**Saccharomyces cerevisiae DNF2 (Phospholipid-transporting ATPase DNF2)**

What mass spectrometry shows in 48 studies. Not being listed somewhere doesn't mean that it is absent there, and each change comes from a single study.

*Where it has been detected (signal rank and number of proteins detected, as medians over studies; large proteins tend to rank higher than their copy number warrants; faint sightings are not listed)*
• cultured cells: no. 1700 of 3700 (35 studies, middle half 1300 to 2300)

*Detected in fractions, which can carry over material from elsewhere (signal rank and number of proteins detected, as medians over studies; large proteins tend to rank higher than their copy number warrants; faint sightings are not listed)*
• cultured cells, ER membranes, Elo3 immunoisolation: no. 69 of 2100 (1 study)
• cultured cells, vacuolar membrane: no. 150 of 2600 (1 study)
• cultured cells, carbonate-washed membranes: no. 270 of 2900 (1 study)
• cultured cells, ER membranes, Rtn1 immunoisolation: no. 270 of 1600 (1 study)
• cultured cells, nucleus: no. 410 of 3400 (1 study)
• cultured cells, chromatin: no. 720 of 4300 (2 studies, 620 to 810)
• cultured cells, crude membranes: no. 730 of 3500 (1 study)
• cultured cells, mitochondria: no. 720 of 2900 (2 studies, 580 to 870)
• cultured cells, insoluble fraction: no. 830 of 3200 (2 studies, 730 to 930)

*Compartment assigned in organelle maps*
• plasma membrane: yeast cells

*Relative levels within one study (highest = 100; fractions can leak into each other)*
• fractions of cultured cells: ER membranes, Rtn1 immunoisolation 100, carbonate-washed membranes 49, crude membranes 21, whole 9
• fractions of cultured cells: 100 kDa filter retentate 100, 30 kDa filter retentate 34, 50 kDa filter retentate 26
• fractions of cultured cells: 12,000 g pellet 100, 6,000 g pellet 92, 1,000 g pellet 82, 3,000 g pellet 79, down to 78,000 g pellet 4

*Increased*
• vacuoles isolated from Saccharomyces cerevisiae cells; vps1 deletion vs wild type: 2.4-fold (n=3)

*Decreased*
• Saccharomyces cerevisiae chemostat cultures at dilution rate 0.2 per hour; nitrogen limitation (C/N 30) vs carbon limitation: 1.6-fold (n=2)
• Saccharomyces cerevisiae chemostat cultures at dilution rate 0.2 per hour; nitrogen limitation (C/N 50) vs carbon limitation: 2-fold (n=2)
• Saccharomyces cerevisiae chemostat cultures at dilution rate 0.2 per hour; nitrogen limitation (C/N 115) vs carbon limitation: 2-fold (n=2)
• clarified lysate of Saccharomyces cerevisiae BY4742 cells from log-phase culture; desiccated and rehydrated soluble fraction vs total lysate: 2.4-fold (n=3)

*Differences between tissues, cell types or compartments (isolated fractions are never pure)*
• Saccharomyces cerevisiae cells expressing Elo3 bait grown in SCD complete medium; Elo3-isolated ER membranes vs whole cell lysate: 13-fold higher (n=3)
• Saccharomyces cerevisiae cells expressing Rtn1 bait grown in SCD complete medium; Rtn1-isolated ER membranes vs whole cell lysate: 13-fold higher (n=3)

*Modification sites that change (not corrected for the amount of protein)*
• S1532 phosphorylation (Q12675): Saccharomyces cerevisiae wild-type cells grown in synthetic dextrose complete medium; nitrogen starvation vs exponential growth, wild type: 1.8-fold higher (n=6)
• S1542 phosphorylation (Q12675): Saccharomyces cerevisiae cells grown in synthetic dextrose complete medium; rapamycin for 1 h vs untreated, in npr1 deletion cells: 1.9-fold higher (n=3)
• S1542 phosphorylation (Q12675): Saccharomyces cerevisiae cells grown in SD medium; heat shock vs exponential growth, both untreated: 2.7-fold lower (n=3)
• S1542 phosphorylation (Q12675): Saccharomyces cerevisiae wild-type cells grown in synthetic dextrose complete medium; nitrogen starvation vs exponential growth, wild type: 5-fold higher (n=6)
• S1542 phosphorylation (Q12675): Saccharomyces cerevisiae BY4741 cells; starvation vs exponential growth: 8.5-fold lower (n=2)
• S1554 phosphorylation (Q12675): Saccharomyces cerevisiae wild-type cells grown in synthetic dextrose complete medium; nitrogen starvation vs exponential growth, wild type: 1.5-fold higher (n=6)
• S1566 phosphorylation (Q12675): Saccharomyces cerevisiae BY4741 cells; starvation vs exponential growth: 5.2-fold lower (n=2)
• S1585 phosphorylation (Q12675): Saccharomyces cerevisiae wild-type cells grown in synthetic dextrose complete medium; nitrogen starvation vs exponential growth, wild type: 1.8-fold higher (n=6)
• S1592 phosphorylation (Q12675): Saccharomyces cerevisiae BY4741 cells; starvation vs exponential growth: 8.3-fold lower (n=2)
• S386 phosphorylation (Q12675): Saccharomyces cerevisiae wild-type cells grown in synthetic dextrose complete medium; nitrogen starvation vs exponential growth, wild type: 1.7-fold higher (n=6)
• S392 phosphorylation (Q12675): Saccharomyces cerevisiae cells grown in synthetic dextrose complete medium; rim15 deletion vs wild type, both treated with rapamycin for 1 h: 1.8-fold higher (n=3)
• S392 phosphorylation (Q12675): Saccharomyces cerevisiae BY4741 cells; starvation vs exponential growth: quantified only in Exponential (n=2)
• S396 phosphorylation (Q12675): Saccharomyces cerevisiae wild-type cells grown in synthetic dextrose complete medium; nitrogen starvation vs exponential growth, wild type: 1.7-fold lower (n=6)
• S396 phosphorylation (Q12675): Saccharomyces cerevisiae BY4741 cells; starvation vs exponential growth: 5.8-fold lower (n=2)
• S403 phosphorylation (Q12675): Saccharomyces cerevisiae wild-type cells grown in synthetic dextrose complete medium; nitrogen starvation vs exponential growth, wild type: 2.3-fold lower (n=6)
• S403 phosphorylation (Q12675): Saccharomyces cerevisiae BY4741 cells; starvation vs exponential growth: quantified only in Exponential (n=2)
• S414 phosphorylation (Q12675): Saccharomyces cerevisiae wild-type cells grown in synthetic dextrose complete medium; nitrogen starvation vs exponential growth, wild type: 6.4-fold higher (n=6)
• S69 phosphorylation (Q12675): Saccharomyces cerevisiae cells grown in SD medium; 8 days of starvation vs exponential growth, both untreated: 2.5-fold lower (n=3)
• S69 phosphorylation (Q12675): Saccharomyces cerevisiae wild-type cells grown in synthetic dextrose complete medium; nitrogen starvation vs exponential growth, wild type: 1.6-fold higher (n=6)
• S69 phosphorylation (Q12675): Saccharomyces cerevisiae BY4741 cells; starvation vs exponential growth: 2.2-fold higher (n=2)
• S777 phosphorylation (Q12675): Saccharomyces cerevisiae wild-type cells grown in synthetic dextrose complete medium; nitrogen starvation vs exponential growth, wild type: 1.5-fold higher (n=6)
• T1533 phosphorylation (Q12675): Saccharomyces cerevisiae wild-type cells grown in synthetic dextrose complete medium; nitrogen starvation vs exponential growth, wild type: 1.7-fold higher (n=6)
• T1545 phosphorylation (Q12675): Saccharomyces cerevisiae cells grown in synthetic dextrose complete medium; rapamycin for 1 h vs untreated, in npr1 deletion cells: 2-fold higher (n=3)
• T1545 phosphorylation (Q12675): Saccharomyces cerevisiae cells grown in SD medium; heat shock vs exponential growth, both untreated: 3.1-fold lower (n=3)
• T1545 phosphorylation (Q12675): Saccharomyces cerevisiae wild-type cells grown in synthetic dextrose complete medium; nitrogen starvation vs exponential growth, wild type: 4.8-fold higher (n=6)
• T1546 phosphorylation (Q12675): Saccharomyces cerevisiae cells grown in synthetic dextrose complete medium; npr1 deletion vs wild type, both treated with rapamycin for 1 h: 8.2-fold lower (n=3)
• T70 phosphorylation (Q12675): Saccharomyces cerevisiae cells grown in synthetic dextrose complete medium; rim15 deletion vs wild type, both treated with rapamycin for 1 h: 2.5-fold lower (n=3)
• T70 phosphorylation (Q12675): Saccharomyces cerevisiae wild-type cells grown in synthetic dextrose complete medium; nitrogen starvation vs exponential growth, wild type: 2.7-fold lower (n=6)